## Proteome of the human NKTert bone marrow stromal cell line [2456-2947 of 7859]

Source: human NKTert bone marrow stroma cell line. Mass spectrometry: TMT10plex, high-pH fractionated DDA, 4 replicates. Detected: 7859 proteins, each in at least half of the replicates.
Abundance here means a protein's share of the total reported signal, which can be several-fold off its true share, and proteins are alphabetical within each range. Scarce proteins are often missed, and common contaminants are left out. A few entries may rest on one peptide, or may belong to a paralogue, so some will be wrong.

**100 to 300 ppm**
Coiled-coil domain-containing protein 12 (CCDC12); Cysteine-rich protein 2 (CRIP2); Polycomb protein EED (EED); Translation initiation factor eIF-2B subunit epsilon (EIF2B5); Extended synaptotagmin-2 (ESYT2); DUF3456 domain-containing protein (F8W031); Eukaryotic peptide chain release factor GTP-binding subunit ERF3B (GSPT2); Mitogen-activated protein kinase 14 (MAPK14); Neuron navigator 3 (NAV3); NADH dehydrogenase [ubiquinone] iron-sulfur protein 6, mitochondrial (NDUFS6); OCIA domain-containing protein 1 (OCIAD1); Ubiquitin thioesterase OTUB1 (OTUB1); Pyruvate carboxylase, mitochondrial (PC); RNA-binding protein PNO1 (PNO1); DNA-directed RNA polymerases I, II, and III subunit RPABC1 (POLR2E); Protein phosphatase 1A (PPM1A); Pumilio homolog 2 (PUM2); Histone-binding protein RBBP4 (RBBP4); Transmembrane protein 245 (TMEM245); NEDD8-activating enzyme E1 catalytic subunit (UBA3); Something about silencing protein 10 (UTP3); Vacuolar protein sorting-associated protein 52 homolog (VPS52).

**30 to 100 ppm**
Snf2 related CREBBP activator protein (A0A0C4DFX4); Small nuclear ribonucleoprotein-associated proteins B and B' (A8MT02); Alanyl-tRNA editing protein Aarsd1 (AARSD1); Multidrug resistance-associated protein 1 (ABCC1); Short/branched chain specific acyl-CoA dehydrogenase, mitochondrial (ACADSB); Acyl-CoA-binding domain-containing protein 5 (ACBD5); Low molecular weight phosphotyrosine protein phosphatase (ACP1); Actin, cytoplasmic 2 (ACTG1); Beta-centractin (ACTR1B); Acireductone dioxygenase (ADI1); Actin filament-associated protein 1 (AFAP1); Protein argonaute-2 (AGO2); GTP:AMP phosphotransferase AK3, mitochondrial (AK3); A-kinase anchor protein 13 (AKAP13); RAC-alpha serine/threonine-protein kinase (AKT1); Delta-1-pyrroline-5-carboxylate dehydrogenase, mitochondrial (ALDH4A1); Chitobiosyldiphosphodolichol beta-mannosyltransferase (ALG1); Angiomotin-like protein 2 (AMOTL2); Anaphase-promoting complex subunit 5 (ANAPC5); tRNA endonuclease ANKZF1 (ANKZF1); Anoctamin-10 (ANO10); AP-2 complex subunit alpha-2 (AP2A2); DNA dC->dU-editing enzyme APOBEC-3B (APOBEC3B); MICOS complex subunit MIC27 (APOOL); DCC-interacting protein 13-alpha (APPL1); Arfaptin-2 (ARFIP2); Rho GTPase-activating protein 10 (ARHGAP10).
ARHGAP12 protein (ARHGAP12); Rho GTPase-activating protein 35 (ARHGAP35); Rho GTPase-activating protein 5 (ARHGAP5); Rho guanine nucleotide exchange factor 10 (ARHGEF10); Rho guanine nucleotide exchange factor 40 (ARHGEF40); AT-rich interactive domain-containing protein 1B (ARID1B); AT-rich interactive domain-containing protein 2 (ARID2); ADP-ribosylation factor-like protein 6-interacting protein 4 (ARL6IP4); Armadillo repeat-containing X-linked protein 1 (ARMCX1); Actin-related protein 2/3 complex subunit 5-like protein (ARPC5L); Arsenite methyltransferase (AS3MT); Activating signal cointegrator 1 complex subunit 1 (ASCC1); Argininosuccinate lyase (ASL); Abnormal spindle-like microcephaly-associated protein (ASPM); Arginyl-tRNA--protein transferase 1 (ATE1); Phospholipid-transporting ATPase (ATP11C); ATP synthase F(1) complex subunit delta, mitochondrial (ATP5F1D); ATP synthase peripheral stalk subunit b, mitochondrial (ATP5PB); V-type proton ATPase subunit d 1 (ATP6V0D1); V-type proton ATPase subunit D (ATP6V1D); V-type proton ATPase subunit G 1 (ATP6V1G1); V-type proton ATPase subunit H (ATP6V1H); Aurora kinase A (AURKA); Tyrosine-protein kinase receptor UFO (AXL); BAG family molecular chaperone regulator 5 (BAG5); BAR/IMD domain-containing adapter protein 2-like 1 (BAIAP2L1); Bridge-like lipid transfer protein family member 3B (BLTP3B).
Transcription factor BTF3 homolog 4 (BTF3L4); Protein BUD31 homolog (BUD31); Calcium-binding and coiled-coil domain-containing protein 2 (CALCOCO2); Calcium/calmodulin-dependent protein kinase type IV (CAMK4); Coiled-coil domain-containing protein 18 (CCDC18); Coiled-coil domain-containing protein 22 (CCDC22); G1/S-specific cyclin-D1 (CCND1); CD151 antigen (CD151); Leukocyte surface antigen CD47 (CD47); Complement decay-accelerating factor (CD55); Pre-mRNA-processing factor 17 (CDC40); Cell division cycle-associated protein 2 (CDCA2); Cyclin-dependent kinase 7 (CDK7); Cyclin-dependent kinase 9 (CDK9); Chromodomain Y-like protein (CDYL); Cell surface hyaluronidase CEMIP2 (CEMIP2); Centrosomal protein of 97 kDa (CEP97); Liver carboxylesterase 1 (CES1); Centrin-2 (CETN2); Cyclic GMP-AMP synthase (CGAS); CGG triplet repeat-binding protein 1 (CGGBP1); Chromodomain-helicase-DNA-binding protein 2 (CHD2); Chromodomain-helicase-DNA-binding protein 6 (CHD6); Charged multivesicular body protein 1b (CHMP1B); Calcineurin B homologous protein 1 (CHP1); Chromatin target of PRMT1 protein (CHTOP); Inhibitor of nuclear factor kappa-B kinase subunit alpha (CHUK).
Probable cytosolic iron-sulfur protein assembly protein CIAO1 (CIAO1); Cytoskeleton-associated protein 2-like (CKAP2L); H(+)/Cl(-) exchange transporter 7 (CLCN7); Polyribonucleotide 5'-hydroxyl-kinase Clp1 (CLP1); ATP-dependent Clp protease proteolytic subunit, mitochondrial (CLPP); Bifunctional coenzyme A synthase (COASY); Cordon-bleu protein-like 1 (COBLL1); Conserved oligomeric Golgi complex subunit 1 (COG1); Conserved oligomeric Golgi complex subunit 2 (COG2); Conserved oligomeric Golgi complex subunit 4 (COG4); Conserved oligomeric Golgi complex subunit 6 (COG6); Coilin (COIL); Collagen alpha-1(V) chain (COL5A1); COMM domain-containing protein 1 (COMMD1); Coronin (CORO7); Cytochrome c oxidase subunit 5A, mitochondrial (COX5A); Cytochrome c oxidase subunit 5B, mitochondrial (COX5B); Carnitine O-palmitoyltransferase 2, mitochondrial (CPT2); Probable serine carboxypeptidase CPVL (CPVL); Carnitine O-acetyltransferase (CRAT); Cysteine and glycine-rich protein 2 (CSRP2); Cleavage stimulation factor subunit 2 tau variant (CSTF2T); Alpha-catulin (CTNNAL1); Homeobox protein cut-like 1 (CUX1); Cytochrome b5 (CYB5A); NADH-cytochrome b5 reductase 1 (CYB5R1); NADH-cytochrome b5 reductase 2 (CYB5R2).
Cytochrome P450 20A1 (CYP20A1); CXXC motif containing zinc binding protein (CZIB); Dolichyl-diphosphooligosaccharide--protein glycosyltransferase subunit DAD1 (DAD1); Dystroglycan 1 (DAG1); Acyl-CoA-binding protein (DBI); m7GpppX diphosphatase (DCPS); L-xylulose reductase (DCXR); N(G),N(G)-dimethylarginine dimethylaminohydrolase 1 (DDAH1); Discoidin domain-containing receptor 2 (DDR2); Probable ATP-dependent RNA helicase DDX20 (DDX20); ATP-dependent RNA helicase DDX3Y (DDX3Y); Probable ATP-dependent RNA helicase DDX49 (DDX49); ATP-dependent RNA helicase DDX55 (DDX55); 2,4-dienoyl-CoA reductase [(3E)-enoyl-CoA-producing], mitochondrial (DECR1); Density-regulated protein (DENR); Probable ATP-dependent RNA helicase DHX37 (DHX37); Putative ATP-dependent RNA helicase DHX57 (DHX57); Disks large homolog 1 (DLG1); DnaJ homolog subfamily C member 16 (DNAJC16); Zinc finger protein ubi-d4 (DPF2); Diphthine methyl ester synthase (DPH5); Dolichol-phosphate mannosyltransferase subunit 1 (DPM1); Protein ECT2 (ECT2); Enhancer of mRNA-decapping protein 3 (EDC3); Selenocysteine-specific elongation factor (EEFSEC); Histone-lysine N-methyltransferase EHMT2 (EHMT2); Translation initiation factor eIF2B subunit delta (EIF2B4).
Eukaryotic translation initiation factor 4E (EIF4E); Elongator complex protein 2 (ELP2); Elongator complex protein 3 (ELP3); ER membrane protein complex subunit 2 (EMC2); Endoglin (ENG); Beta-enolase (ENO3); Transcription and mRNA export factor ENY2 (ENY2); Epsin-1 (EPN1); Endoplasmic reticulum aminopeptidase 2 (ERAP2); 3'-5' exoribonuclease 1 (ERI1); Endoplasmic reticulum lectin 1 (ERLEC1); S-formylglutathione hydrolase (ESD); Electron transfer flavoprotein-ubiquinone oxidoreductase, mitochondrial (ETFDH); Exocyst complex component 3 (EXOC3); Exocyst complex component 6B (EXOC6B); Exosome complex component RRP41 (EXOSC4); Tissue factor (F3); Fumarylacetoacetase (FAH); Oxaloacetate tautomerase FAHD1, mitochondrial (FAHD1); Protein FAM65A (FAM65A); Protein FAM98A (FAM98A); FAST kinase domain-containing protein 2, mitochondrial (FASTKD2); Adrenodoxin, mitochondrial (FDX1); NADPH:adrenodoxin oxidoreductase, mitochondrial (FDXR); Flap endonuclease 1 (FEN1); Four and a half LIM domains protein 3 (FHL3); Protein farnesyltransferase/geranylgeranyltransferase type-1 subunit alpha (FNTA).
Protein FRA10AC1 (FRA10AC1); FERM domain-containing protein 6 (FRMD6); Follistatin (FST); Alpha-(1,6)-fucosyltransferase (FUT8); GABA type A receptor-associated protein (GABARAP); GA-binding protein alpha chain (GABPA); Polypeptide N-acetylgalactosaminyltransferase 1 (GALNT1); Guanylate-binding protein 1 (GBP1); Gamma-glutamylcyclotransferase (GGCT); Growth hormone-inducible transmembrane protein (GHITM); ARF GTPase-activating protein GIT2 (GIT2); Guanine nucleotide-binding protein subunit alpha-13 (GNA13); Glucosamine 6-phosphate N-acetyltransferase (GNPNAT1); Gremlin-1 (GREM1); Glyoxylate reductase/hydroxypyruvate reductase (GRHPR); Glutathione S-transferase Mu 3 (GSTM3); Transcription initiation factor IIB (GTF2B); General transcription factor IIE subunit 1 (GTF2E1); Transcription initiation factor IIE subunit beta (GTF2E2); General transcription factor IIF subunit 1 (GTF2F1); General transcription factor IIH subunit 1 (GTF2H1); General transcription factor IIH subunit 2 (GTF2H2); General transcription factor 3C polypeptide 4 (GTF3C4); GTP-binding protein 1 (GTPBP1); Histone H2B type 3-B (H2BC26); Very-long-chain (3R)-3-hydroxyacyl-CoA dehydratase 2 (HACD2); Holocytochrome c-type synthase (HCCS).
Hepatoma-derived growth factor, related protein 3, isoform CRA_a (HDGFRP3); HEAT repeat-containing protein 5A (HEATR5A); HEAT repeat-containing protein 5B (HEATR5B); Heme-binding protein 2 (HEBP2); 3'-5' exoribonuclease HELZ2 (HELZ2); E3 ubiquitin-protein ligase HERC2 (HERC2); HIRA-interacting protein 3 (HIRIP3); Porphobilinogen deaminase (HMBS); High mobility group nucleosome-binding domain-containing protein 4 (HMGN4); Heterogeneous nuclear ribonucleoprotein H2 (HNRNPH2); Homer protein homolog 3 (HOMER3); Hsp70-binding protein 1 (HSPBP1); Basement membrane-specific heparan sulfate proteoglycan core protein (HSPG2); Inositol polyphosphate 4-phosphatase type II (INPP4B); Integrator complex subunit 2 (INTS2); Integrator complex subunit 3 (INTS3); Iron-sulfur cluster assembly enzyme ISCU (ISCU); Integrin alpha-1 (ITGA1); Integrin alpha-4 (ITGA4); Bifunctional arginine demethylase and lysyl-hydroxylase JMJD6 (JMJD6); Jupiter microtubule associated homolog 1 (JPT1); Kinesin-like protein KIF14 (KIF14); Kinesin light chain 2 (KLC2); Importin subunit alpha-5 (KPNA1); Importin subunit alpha-3 (KPNA4); Laminin subunit alpha-4 (LAMA4); Lysocardiolipin acyltransferase 1 (LCLAT1).
Low-density lipoprotein receptor (LDLR); LEM domain-containing protein 2 (LEMD2); Galectin-8 (LGALS8); Legumain (LGMN); Protein LLP homolog (LLPH); Vesicular integral-membrane protein VIP36 (LMAN2); Endoplasmic reticulum junction formation protein lunapark (LNPK); Lysophosphatidylcholine acyltransferase 2 (LPCAT2); Volume-regulated anion channel subunit LRRC8A (LRRC8A); Acyl-protein thioesterase 2 (LYPLA2); Mannosyl-oligosaccharide 1,2-alpha-mannosidase IA (MAN1A1); Lysosomal alpha-mannosidase (MAN2B1); Microtubule-associated protein RP/EB family member 2 (MAPRE2); MAP/microtubule affinity-regulating kinase 3 (MARK3); Methylcrotonoyl-CoA carboxylase subunit alpha, mitochondrial (MCCC1); Malignant T-cell-amplified sequence 1 (MCTS1); Mediator of RNA polymerase II transcription subunit 12 (MED12); Mediator of RNA polymerase II transcription subunit 14 (MED14); Menin (MEN1); eEF1A lysine and N-terminal methyltransferase (METTL13); N(6)-adenosine-methyltransferase catalytic subunit METTL3 (METTL3); Mitofusin-1 (MFN1); MICAL-like protein 1 (MICALL1); E3 ubiquitin-protein ligase Midline-1 (MID1); Macrophage migration inhibitory factor (MIF); ATPase MORC2 (MORC2); MORC family CW-type zinc finger protein 3 (MORC3).
Mortality factor 4-like protein 1 (MORF4L1); DBH-like monooxygenase protein 1 (MOXD1); M-phase phosphoprotein 8 (MPHOSPH8); 3-mercaptopyruvate sulfurtransferase (MPST); Large ribosomal subunit protein uL24m (MRPL24); 39S ribosomal protein L27, mitochondrial (MRPL27); 39S ribosomal protein L3, mitochondrial (MRPL3); Large ribosomal subunit protein uL29m (MRPL47); Large ribosomal subunit protein mL49 (MRPL49); Small ribosomal subunit protein uS15m (MRPS15); Small ribosomal subunit protein bS6m (MRPS6); Mitochondrial peptide methionine sulfoxide reductase (MSRA); Mitochondrial carrier homolog 1 (MTCH1); Phosphatidylinositol-3,5-bisphosphate 3-phosphatase MTMR6 (MTMR6); Poly(A) RNA polymerase, mitochondrial (MTPAP); Neurochondrin (NCDN); Nuclear receptor corepressor 1 (NCOR1); Nicastrin (NCSTN); NADH dehydrogenase [ubiquinone] iron-sulfur protein 2, mitochondrial (NDUFS2); Adaptin ear-binding coat-associated protein 2 (NECAP2); Nectin-2 (NECTIN2); Protein NEDD1 (NEDD1); E3 ubiquitin-protein ligase NEDD4 (NEDD4); Serine/threonine-protein kinase Nek1 (NEK1); Serine/threonine-protein kinase Nek7 (NEK7); Neudesin (NENF); Merlin (NF2).
Nuclear factor 1 C-type (NFIC); 60S ribosome subunit biogenesis protein NIP7 homolog (NIP7); Nicotinamide N-methyltransferase (NNMT); U3 small nucleolar RNA-associated protein NOL7 (NOL7); Nucleolar protein 16 (NOP16); Glucocorticoid receptor (NR3C1); Histone-lysine N-methyltransferase NSD3 (NSD3); NEDD8 ultimate buster 1 (NUB1); Nucleoporin Nup43 (NUP43); Nucleolar and spindle-associated protein 1 (NUSAP1); Nuclear transport factor 2 (NUTF2); Protein odr-4 homolog (ODR4); Origin recognition complex subunit 2 (ORC2); Oxysterol-binding protein-related protein 11 (OSBPL11); tRNA N6-adenosine threonylcarbamoyltransferase (OSGEP); Prolyl 3-hydroxylase 1 (P3H1); Platelet-activating factor acetylhydrolase IB subunit alpha2 (PAFAH1B2); 4'-phosphopantetheine phosphatase (PANK4); PAX3- and PAX7-binding protein 1 (PAXBP1); Protein PAXX (PAXX); Pre-B-cell leukemia transcription factor-interacting protein 1 (PBXIP1); Pericentrin (PCNT); Programmed cell death protein 4 (PDCD4); Phosducin-like protein 3 (PDCL3); Peflin (PEF1); Geranylgeranyl transferase type-1 subunit beta (PGGT1B); Glucose 1,6-bisphosphate synthase (PGM2L1).
PHD finger protein 14 (PHF14); Histone lysine demethylase PHF8 (PHF8); GPI-anchor transamidase (PIGK); Phosphatidylinositol 4-phosphate 3-kinase C2 domain-containing subunit alpha (PIK3C2A); Phosphatidylinositol 3-kinase catalytic subunit type 3 (PIK3C3); 1-phosphatidylinositol 4,5-bisphosphate phosphodiesterase beta-4 (PLCB4); Pleckstrin homology domain-containing family O member 2 (PLEKHO2); Serine/threonine-protein kinase PLK1 (PLK1); Phosphomannomutase 2 (PMM2); GDP-fucose protein O-fucosyltransferase 1 (POFUT1); Protein O-glucosyltransferase 1 (POGLUT1); DNA-directed RNA polymerases I and III subunit RPAC1 (POLR1C); DNA-directed RNA polymerase III subunit RPC3 (POLR3C); Liprin-alpha-1 (PPFIA1); Peptidyl-prolyl cis-trans isomerase-like 1 (PPIL1); Peptidyl-prolyl cis-trans isomerase-like 3 (PPIL3); Inositol hexakisphosphate and diphosphoinositol-pentakisphosphate kinase 2 (PPIP5K2); Serine/threonine-protein phosphatase PP1-beta catalytic subunit (PPP1CB); Protein phosphatase 1 regulatory subunit 21 (PPP1R21); Nuclear inhibitor of protein phosphatase 1 (PPP1R8); Serine/threonine-protein phosphatase 2A 65 kDa regulatory subunit A beta isoform (PPP2R1B); Calcineurin subunit B type 1 (PPP3R1); Protein regulator of cytokinesis 1 (PRC1); Peroxiredoxin-4 (PRDX4); 5'-AMP-activated protein kinase subunit gamma-1 (PRKAG1); cGMP-dependent protein kinase 1 (PRKG1); Major prion protein (PRNP).
Ribose-phosphate pyrophosphokinase 2 (PRPS2); Protein PRRC2B (PRRC2B); 26S proteasome non-ATPase regulatory subunit 10 (PSMD10); Inactive tyrosine-protein kinase 7 (PTK7); Parathymosin (PTMS); Pumilio homolog 1 (PUM1); Transcriptional activator protein Pur-alpha (PURA); PX domain-containing protein kinase-like protein (PXK); KH domain-containing RNA-binding protein QKI (QKI); Glutamyl-tRNA(Gln) amidotransferase subunit A, mitochondrial (QRSL1); Ras-related protein Rab-23 (RAB23); Ras-related protein Rab-27A (RAB27A); Rab5 GDP/GTP exchange factor (RABGEF1); Geranylgeranyl transferase type-2 subunit alpha (RABGGTA); Ras-related C3 botulinum toxin substrate 1 (RAC1); Ribonucleoprotein PTB-binding 1 (RAVER1); RNA-binding protein 8A (RBM8A); Recombining binding protein suppressor of hairless (RBPJ); RCC1-like G exchanging factor-like protein (RCC1L); All-trans-retinol 13,14-reductase (RETSAT); Oligoribonuclease, mitochondrial (REXO2); Regulator of G-protein signaling 10 (RGS10); Receptor-interacting serine/threonine-protein kinase 1 (RIPK1); Regulator of microtubule dynamics protein 3 (RMDN3); Rho-related GTP-binding protein RhoE (RND3); RING finger protein 214 (RNF214); Protein XRP2 (RP2).
Large ribosomal subunit protein uL24 (RPL26); Large ribosomal subunit protein eL43 (RPL37A); 40S ribosomal protein S4, Y isoform 1 (RPS4Y1); Ribosomal protein S6 kinase alpha-3 (RPS6KA3); Regulatory-associated protein of mTOR (RPTOR); Ribosomal RNA-processing protein 7 homolog A (RRP7A); NAD(P)H oxidoreductase RTN4IP1, mitochondrial (RTN4IP1); Sterile alpha motif domain-containing protein 9 (SAMD9); SAP30-binding protein (SAP30BP); Small COPII coat GTPase SAR1A (SAR1A); NAD(+) hydrolase SARM1 (SARM1); Semaphorin-7A (SEMA7A); Septin-8 (SEPT8); Plasminogen activator inhibitor 1 (SERPINE1); Histone-lysine N-methyltransferase SETD7 (SETD7); Sideroflexin-1 (SFXN1); Endophilin-B2 (SH3GLB2); SHC SH2 domain-binding protein 1 (SHCBP1); Monocarboxylate transporter 4 (SLC16A3); Tricarboxylate transport protein, mitochondrial (SLC25A1); Mitochondrial carnitine/acylcarnitine carrier protein (SLC25A20); Long-chain fatty acid transport protein 4 (SLC27A4); Solute carrier family 38 member 10 (SLC38A10); Kanadaptin (SLC4A1AP); Sarcolemmal membrane-associated protein (SLMAP); Ribosome biogenesis protein SLX9 homolog (SLX9); Mothers against decapentaplegic homolog (SMAD4).
Stromal membrane-associated protein 1 (SMAP1); Protein-lysine N-trimethyltransferase SMYD5 (SMYD5); Smad nuclear-interacting protein 1 (SNIP1); Sorting nexin-3 (SNX3); Sorting nexin-8 (SNX8); Vinexin (SORBS3); Transcription factor Sp1 (SP1); Serine palmitoyltransferase 2 (SPTLC2); Sorcin (SRI); Spermidine synthase (SRM); SRSF protein kinase 1 (SRPK1); Single-stranded DNA-binding protein, mitochondrial (SSBP1); Sperm-specific antigen 2 (SSFA2); Signal transducing adapter molecule 1 (STAM); STAM-binding protein (STAMBP); Starch-binding domain-containing protein 1 (STBD1); Serine/threonine-protein kinase 4 (STK4); Spermatid perinuclear RNA-binding protein (STRBP); Striatin-3 (STRN3); Syntaxin-4 (STX4); ATP-dependent RNA helicase SUPV3L1, mitochondrial (SUPV3L1); Surfeit locus protein 4 (SURF4); Pre-mRNA-splicing factor SYF2 (SYF2); Protein SYNJ2BP-COX16 (SYNJ2BP); Serine/threonine-protein kinase TAO2 (TAOK2); TBC1 domain family member 10B (TBC1D10B); F-box-like/WD repeat-containing protein TBL1XR1 (TBL1XR1).
Transcription elongation factor A protein-like 4 (TCEAL4); Teneurin-3 (TENM3); Testis-expressed protein 264 (TEX264); Dimethyladenosine transferase 2, mitochondrial (TFB2M); Transcription factor E3 (TFE3); Transforming growth factor beta-1-induced transcript 1 protein (TGFB1I1); 52 kDa repressor of the inhibitor of the protein kinase (THAP12); Thrombospondin-1 (THBS1); Mitochondrial import inner membrane translocase subunit Tim21 (TIMM21); Complex I assembly factor TIMMDC1, mitochondrial (TIMMDC1); Translation machinery-associated protein 7 (TMA7); Transmembrane emp24 domain-containing protein 10 (TMED10); Transmembrane protein 263 (TMEM263); Tumor necrosis factor alpha-induced protein 2 (TNFAIP2); Target of Myb1 membrane trafficking protein (TOM1); Mitochondrial import receptor subunit TOM20 homolog (TOMM20); Tonsoku-like protein (TONSL); Torsin-4A (TOR4A); Trophoblast glycoprotein (TPBG); Transformer-2 protein homolog alpha (TRA2A); Trafficking protein particle complex subunit 12 (TRAPPC12); Trafficking protein particle complex subunit 3 (TRAPPC3); Trafficking protein particle complex subunit 4 (TRAPPC4); E3 ubiquitin-protein ligase TRIM21 (TRIM21); Tripartite motif-containing protein 26 (TRIM26); Tripartite motif-containing protein 5 (TRIM5); tRNA (adenine(58)-N(1))-methyltransferase catalytic subunit TRMT61A (TRMT61A).
Transformation/transcription domain-associated protein (TRRAP); Hamartin (TSC1); Tetratricopeptide repeat protein 17 (TTC17); Tetratricopeptide repeat protein 4 (TTC4); Dual specificity protein kinase TTK (TTK); Tubulin beta-4B chain (TUBB4B); Terminal uridylyltransferase 7 (TUT7); Gamma-taxilin (TXLNG); Thioredoxin domain-containing protein 12 (TXNDC12); Thioredoxin domain-containing protein 17 (TXNDC17); Ubiquitin-conjugating enzyme E2 G2 (UBE2G2); Ubiquitin-protein ligase E3C (UBE3C); Ubiquitin domain-containing protein UBFD1 (UBFD1); Ubiquitin carboxyl-terminal hydrolase isozyme L5 (UCHL5); Uridine-cytidine kinase 2 (UCK2); UDP-glucose:glycoprotein glucosyltransferase 2 (UGGT2); E3 ubiquitin-protein ligase UHRF2 (UHRF2); Uridine phosphorylase 1 (UPP1); Unconventional prefoldin RPB5 interactor 1 (URI1); Ubiquitin carboxyl-terminal hydrolase 28 (USP28); Ubiquitin carboxyl-terminal hydrolase 36 (USP36); Ubiquitin carboxyl-terminal hydrolase 48 (USP48); Vasorin (VASN); Vacuolar protein sorting-associated protein 26A (VPS26A); Vacuolar protein sorting-associated protein 45 (VPS45); Chromosome 6 open reading frame 55, isoform CRA_b (VTA1); Ribosome biogenesis protein WDR12 (WDR12).
WD repeat-containing protein 18 (WDR18); Protein Wiz (WIZ); Pre-mRNA-splicing regulator WTAP (WTAP); DNA repair protein complementing XP-C cells (XPC); Zinc finger and BTB domain-containing protein 21 (ZBTB21); Zinc finger C3H1 domain-containing protein (ZFC3H1); Zinc finger FYVE domain-containing protein 16 (ZFYVE16); Zinc fingers and homeoboxes protein 3 (ZHX3); BUB3-interacting and GLEBS motif-containing protein ZNF207 (ZNF207); Zinc finger protein 330 (ZNF330); Protein zwilch homolog (ZWILCH).